# Caspase recruitment domain-containing protein 18 (CARD18) in Homo sapiens

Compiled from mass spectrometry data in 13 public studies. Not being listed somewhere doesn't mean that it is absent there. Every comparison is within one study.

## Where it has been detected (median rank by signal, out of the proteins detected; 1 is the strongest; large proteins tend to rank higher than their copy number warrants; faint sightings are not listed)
skin organoid epidermis	rank 410 of 7100 (1 study)
epidermis of skin equivalent	rank 360 of 3700 (1 study)
stratum corneum	rank 470 of 3500 (1 study)
organotypic epidermis	rank 740 of 6700 (1 study)
tonsil	rank 940 of 5000 (1 study)
skin	rank 1500 of 3800 (4 studies, 600 to 3300)
anus	rank 1400 of 2600 (1 study)
melanoma	rank 2200 of 4800 (1 study)
head and neck squamous cell carcinoma tumor	rank 6200 of 9200 (1 study)

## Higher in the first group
DZNep vs vehicle, mock-infected, in primary normal human bronchial epithelial cells (NHBE) grown in culture: 1.8× (n=6)
DZNep vs vehicle, SARS-CoV infected, in primary normal human bronchial epithelial cells (NHBE) grown in culture: 3.8× (n=6)

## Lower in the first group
SARS-CoV-2 infection vs mock, both vehicle-treated, in primary normal human bronchial epithelial cells (NHBE) grown in culture: 6× (n=6)